Chlorocebus sabaeus A0A0D9SDY5 (Large ribosomal subunit protein eL22)

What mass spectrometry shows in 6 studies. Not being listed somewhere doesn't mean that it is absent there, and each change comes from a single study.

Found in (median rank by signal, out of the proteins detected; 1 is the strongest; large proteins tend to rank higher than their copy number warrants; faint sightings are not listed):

* COS-7 cells; #170 of 7900 (1 study)
* Vero E6 cells (Chlorocebus sabaeus with Severe acute respiratory syndrome coronavirus 2); #470 of 4300 (5 studies, 220 to 720)
* Vero E6 cells; #1100 of 5100 (2 studies, 810 to 1300)